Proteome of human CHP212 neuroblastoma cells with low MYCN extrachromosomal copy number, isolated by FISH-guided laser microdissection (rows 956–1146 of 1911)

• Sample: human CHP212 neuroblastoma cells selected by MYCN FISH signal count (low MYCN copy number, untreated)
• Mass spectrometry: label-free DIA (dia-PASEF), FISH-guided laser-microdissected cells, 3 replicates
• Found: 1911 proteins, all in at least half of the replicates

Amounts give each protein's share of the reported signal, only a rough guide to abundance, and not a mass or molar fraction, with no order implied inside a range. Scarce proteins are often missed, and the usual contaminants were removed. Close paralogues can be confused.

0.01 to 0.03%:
• AAAS – Aladin [Q9NRG9]
• AARS2 – Alanine--tRNA ligase, mitochondrial [Q5JTZ9]
• ACIN1 – Apoptotic chromatin condensation inducer in the nucleus [Q9UKV3]
• ACTR1A – Alpha-centractin [P61163]
• ACTR2 – Actin-related protein 2 [P61160]
• ADD1 – Alpha-adducin [P35611]
• ADD2 – Beta-adducin [P35612]
• ADH5 – Alcohol dehydrogenase class-3 [P11766]
• AFG3L2 – Mitochondrial inner membrane m-AAA protease component AFG3L2 [Q9Y4W6]
• AGO2 – Protein argonaute-2 [Q9UKV8]
• AHCTF1 – Protein ELYS [Q8WYP5]
• AKAP13 – A-kinase anchor protein 13 [Q12802]
• ANKRD17 – Ankyrin repeat domain-containing protein 17 [O75179]
• AP1G1 – AP-1 complex subunit gamma-1 [O43747]
• AP1M1 – AP-1 complex subunit mu-1 [Q9BXS5]
• APMAP – Adipocyte plasma membrane-associated protein [Q9HDC9]
• ARHGEF40 – Rho guanine nucleotide exchange factor 40 [Q8TER5]
• ARPC1B – Actin-related protein 2/3 complex subunit 1B [O15143]
• ARPC3 – Actin-related protein 2/3 complex subunit 3 [O15145]
• ASL – Argininosuccinate lyase [P04424]
• ATAD2/ATAD2B – ATPase family AAA domain-containing protein 2 [Q6PL18]
• ATP6V0A1 – V-type proton ATPase 116 kDa subunit a 1 [Q93050]
• BCLAF1 – Bcl-2-associated transcription factor 1 [Q9NYF8]
• BPNT1 – 3'(2'),5'-bisphosphate nucleotidase 1 [O95861]
• CACYBP – Calcyclin-binding protein [Q9HB71]
• CARS1 – Cysteine--tRNA ligase, cytoplasmic [P49589]
• CAT – Catalase [P04040]
• CDC40 – Pre-mRNA-processing factor 17 [O60508]
• CDH10 – Cadherin-10 [Q9Y6N8]
• CFL1 – Cofilin-1 [P23528]
• CHD3 – Chromodomain-helicase-DNA-binding protein 3 [Q12873]
• CLASP2 – CLIP-associating protein 2 [O75122]
• CLP1 – Polyribonucleotide 5'-hydroxyl-kinase Clp1 [Q92989]
• CNP – 2',3'-cyclic-nucleotide 3'-phosphodiesterase [P09543]
• COPB1 – Coatomer subunit beta [P53618]
• CPSF2 – Cleavage and polyadenylation specificity factor subunit 2 [Q9P2I0]
• CRABP2 – Cellular retinoic acid-binding protein 2 [P29373]
• CRMP1 – Dihydropyrimidinase-related protein 1 [Q14194]
• CRYZ – Quinone oxidoreductase [Q08257]
• CSNK1D – Casein kinase I isoform delta [P48730]
• CTPS1 – CTP synthase 1 [P17812]
• CTR9 – RNA polymerase-associated protein CTR9 homolog [Q6PD62]
• CUL1 – Cullin-1 [Q13616]
• DEK – Protein DEK [P35659]
• DHX37 – Probable ATP-dependent RNA helicase DHX37 [Q8IY37]
• DHX38 – Pre-mRNA-splicing factor ATP-dependent RNA helicase PRP16 [Q92620]
• DIAPH1 – Protein diaphanous homolog 1 [O60610]
• DIMT1 – Dimethyladenosine transferase [Q9UNQ2]
• DOCK7 – Dedicator of cytokinesis protein 7 [Q96N67]
• EIF3E – Eukaryotic translation initiation factor 3 subunit E [P60228]
• EIF3F – Eukaryotic translation initiation factor 3 subunit F [O00303]
• EIF5B – Eukaryotic translation initiation factor 5B [O60841]
• ELP2 – Elongator complex protein 2 [Q6IA86]
• ENDOD1 – Endonuclease domain-containing 1 protein [O94919]
• ERAP2 – Endoplasmic reticulum aminopeptidase 2 [Q6P179]
• EXOSC4 – Exosome complex component RRP41 [Q9NPD3]
• FADS2 – Acyl-CoA 6-desaturase [O95864]
• FAM83G – Protein FAM83G [A6ND36]
• FARSA – Phenylalanine--tRNA ligase alpha subunit [Q9Y285]
• GALK1 – Galactokinase [P51570]
• GBA1 – Lysosomal acid glucosylceramidase [P04062]
• GCLM – Glutamate--cysteine ligase regulatory subunit [P48507]
• GFM1 – Elongation factor G, mitochondrial [Q96RP9]
• GIGYF2 – GRB10-interacting GYF protein 2 [Q6Y7W6]
• GLB1 – Beta-galactosidase [P16278]
• GNB2 – Guanine nucleotide-binding protein G(I)/G(S)/G(T) subunit beta-2 [P62879]
• GNL3L – Guanine nucleotide-binding protein-like 3-like protein [Q9NVN8]
• GRSF1 – G-rich sequence factor 1 [Q12849]
• GSPT1 – Eukaryotic peptide chain release factor GTP-binding subunit ERF3A [P15170]
• GSR – Glutathione reductase, mitochondrial [P00390]
• GUSB – Beta-glucuronidase [P08236]
• HMGCS1 – Hydroxymethylglutaryl-CoA synthase, cytoplasmic [Q01581]
• HYOU1 – Hypoxia up-regulated protein 1 [Q9Y4L1]
• IDH1 – Isocitrate dehydrogenase [NADP] cytoplasmic [O75874]
• IDH3A – Isocitrate dehydrogenase [NAD] subunit alpha, mitochondrial [P50213]
• IGF1R – Insulin-like growth factor 1 receptor [P08069]
• INA – Alpha-internexin [Q16352]
• INF2 – Inverted formin-2 [Q27J81]
• INPPL1 – Phosphatidylinositol 3,4,5-trisphosphate 5-phosphatase 2 [O15357]
• JAM3 – Junctional adhesion molecule C [Q9BX67]
• JMJD6 – Bifunctional arginine demethylase and lysyl-hydroxylase JMJD6 [Q6NYC1]
• KDM1A – Lysine-specific histone demethylase 1A [O60341]
• KIDINS220 – Kinase D-interacting substrate of 220 kDa [Q9ULH0]
• KLC1 – Kinesin light chain 1 [Q07866]
• L3HYPDH – Trans-3-hydroxy-L-proline dehydratase [Q96EM0]
• LAMC1 – Laminin subunit gamma-1 [P11047]
• LAS1L – Ribosomal biogenesis protein LAS1L [Q9Y4W2]
• LEMD2 – LEM domain-containing protein 2 [Q8NC56]
• LNPK – Endoplasmic reticulum junction formation protein lunapark [Q9C0E8]
• LRBA – Lipopolysaccharide-responsive and beige-like anchor protein [P50851]
• LRRN4 – Leucine-rich repeat neuronal protein 4 [Q8WUT4]
• LRWD1 – Leucine-rich repeat and WD repeat-containing protein 1 [Q9UFC0]
• LUC7L3 – Luc7-like protein 3 [O95232]
• MAP2K3 – Dual specificity mitogen-activated protein kinase kinase 3 [P46734]
• MCAM – Cell surface glycoprotein MUC18 [P43121]
• MICAL1 – [F-actin]-monooxygenase MICAL1 [Q8TDZ2]
• MRPL19 – Large ribosomal subunit protein bL19m [P49406]
• MRPL4 – Large ribosomal subunit protein uL4m [Q9BYD3]
• MRPS9 – Small ribosomal subunit protein uS9m [P82933]
• MYL12B/MYL12A – Myosin regulatory light chain 12B [O14950]
• NCAPD2 – Condensin complex subunit 1 [Q15021]
• NCCRP1 – F-box only protein 50 [Q6ZVX7]
• NDUFS2 – NADH dehydrogenase [ubiquinone] iron-sulfur protein 2, mitochondrial [O75306]
• NDUFS7 – NADH dehydrogenase [ubiquinone] iron-sulfur protein 7, mitochondrial [O75251]
• NEK9 – Serine/threonine-protein kinase Nek9 [Q8TD19]
• NIPBL – Nipped-B-like protein [Q6KC79]
• NSUN5 – 28S rRNA (cytosine-C(5))-methyltransferase [Q96P11]
• NUP107 – Nuclear pore complex protein Nup107 [P57740]
• NUP153 – Nuclear pore complex protein Nup153 [P49790]
• NUP155 – Nuclear pore complex protein Nup155 [O75694]
• PCM1 – Pericentriolar material 1 protein [Q15154]
• PDCD6IP – Programmed cell death 6-interacting protein [Q8WUM4]
• PDHA1 – Pyruvate dehydrogenase E1 component subunit alpha, somatic form, mitochondrial [P08559]
• PGD – 6-phosphogluconate dehydrogenase, decarboxylating [P52209]
• PGRMC2 – Membrane-associated progesterone receptor component 2 [O15173]
• PHB1 – Prohibitin 1 [P35232]
• PHLDB1 – Pleckstrin homology-like domain family B member 1 [Q86UU1]
• PIP4K2C – Phosphatidylinositol 5-phosphate 4-kinase type-2 gamma [Q8TBX8]
• PLCB3 – 1-phosphatidylinositol 4,5-bisphosphate phosphodiesterase beta-3 [Q01970]
• PNN – Pinin [Q9H307]
• POLR3A – DNA-directed RNA polymerase III subunit RPC1 [O14802]
• POR – NADPH--cytochrome P450 reductase [P16435]
• PPIL4 – Peptidyl-prolyl cis-trans isomerase-like 4 [Q8WUA2]
• PRDX6 – Peroxiredoxin-6 [P30041]
• PREB – Guanine nucleotide-exchange factor SEC12 [Q9HCU5]
• PRP4K – Serine/threonine-protein kinase PRP4 homolog [Q13523]
• PRPF4 – U4/U6 small nuclear ribonucleoprotein Prp4 [O43172]
• PRPH – Peripherin [P41219]
• PSMB2 – Proteasome subunit beta type-2 [P49721]
• PSMC4 – 26S proteasome regulatory subunit 6B [P43686]
• PSMD5 – 26S proteasome non-ATPase regulatory subunit 5 [Q16401]
• QTRT1 – Queuine tRNA-ribosyltransferase catalytic subunit 1 [Q9BXR0]
• RAB7A – Ras-related protein Rab-7a [P51149]
• RANBP10 – Ran-binding protein 10 [Q6VN20]
• RBM12B – RNA-binding protein 12B [Q8IXT5]
• RBM4B/RBM4 – RNA-binding protein 4B [Q9BQ04]
• RBM5 – RNA-binding protein 5 [P52756]
• RBMX – RNA-binding motif protein, X chromosome [P38159]
• RELA – Transcription factor p65 [Q04206]
• RET – Proto-oncogene tyrosine-protein kinase receptor Ret [P07949]
• RPN2 – Dolichyl-diphosphooligosaccharide--protein glycosyltransferase subunit 2 [P04844]
• RPS10 – Small ribosomal subunit protein eS10 [P46783]
• RPS23 – Small ribosomal subunit protein uS12 [P62266]
• S100A6 – Protein S100-A6 [P06703]
• SACS – Sacsin [Q9NZJ4]
• SARS2 – Serine--tRNA ligase, mitochondrial [Q9NP81]
• SDR9C7 – Short-chain dehydrogenase/reductase family 9C member 7 [Q8NEX9]
• SEC11A – Signal peptidase complex catalytic subunit SEC11A [P67812]
• SEC24B – Protein transport protein Sec24B [O95487]
• SEMA3C – Semaphorin-3C [Q99985]
• SEPTIN7 – Septin-7 [Q16181]
• SERPINA12 – Serpin A12 [Q8IW75]
• SFPQ – Splicing factor, proline- and glutamine-rich [P23246]
• SGSH – N-sulphoglucosamine sulphohydrolase [P51688]
• SIN3A – Paired amphipathic helix protein Sin3a [Q96ST3]
• SKIC2 – Superkiller complex protein 2 [Q15477]
• SLC25A12 – Electrogenic aspartate/glutamate antiporter SLC25A12, mitochondrial [O75746]
• SLFN5 – Schlafen family member 5 [Q08AF3]
• SLK – STE20-like serine/threonine-protein kinase [Q9H2G2]
• SMC4 – Structural maintenance of chromosomes protein 4 [Q9NTJ3]
• SMG8 – Nonsense-mediated mRNA decay factor SMG8 [Q8ND04]
• SNX27 – Sorting nexin-27 [Q96L92]
• SPOUT1 – 28S rRNA (uridine-N(3))-methyltransferase [Q5T280]
• SRBD1 – S1 RNA-binding domain-containing protein 1 [Q8N5C6]
• SRP54 – Signal recognition particle subunit SRP54 [P61011]
• SRP72 – Signal recognition particle subunit SRP72 [O76094]
• SRPK1 – SRSF protein kinase 1 [Q96SB4]
• TGM2 – Protein-glutamine gamma-glutamyltransferase 2 [P21980]
• THBS1 – Thrombospondin-1 [P07996]
• TRMT6 – tRNA (adenine(58)-N(1))-methyltransferase non-catalytic subunit TRM6 [Q9UJA5]
• TRRAP – Transformation/transcription domain-associated protein [Q9Y4A5]
• TUBA1B – Tubulin alpha-1B chain [P68363]
• TUBB2B – Tubulin beta-2B chain [Q9BVA1]
• TXNRD1 – Thioredoxin reductase 1, cytoplasmic [Q16881]
• UBA5 – Ubiquitin-like modifier-activating enzyme 5 [Q9GZZ9]
• UBE2M – NEDD8-conjugating enzyme Ubc12 [P61081]
• UGGT1 – UDP-glucose:glycoprotein glucosyltransferase 1 [Q9NYU2]
• URB1 – Nucleolar pre-ribosomal-associated protein 1 [O60287]
• USP10 – Ubiquitin carboxyl-terminal hydrolase 10 [Q14694]
• USP8 – Ubiquitin carboxyl-terminal hydrolase 8 [P40818]
• VAPA – Vesicle-associated membrane protein-associated protein A [Q9P0L0]
• VPS18 – Vacuolar protein sorting-associated protein 18 homolog [Q9P253]
• VPS26B – Vacuolar protein sorting-associated protein 26B [Q4G0F5]
• VPS39 – Vam6/Vps39-like protein [Q96JC1]
• WDR12 – Ribosome biogenesis protein WDR12 [Q9GZL7]
• WDR26 – WD repeat-containing protein 26 [Q9H7D7]
• WDR3 – WD repeat-containing protein 3 [Q9UNX4]
• WRNIP1 – ATPase WRNIP1 [Q96S55]
• XRCC1 – DNA repair protein XRCC1 [P18887]
• YARS1 – Tyrosine--tRNA ligase, cytoplasmic [P54577]
• ZFR – Zinc finger RNA-binding protein [Q96KR1]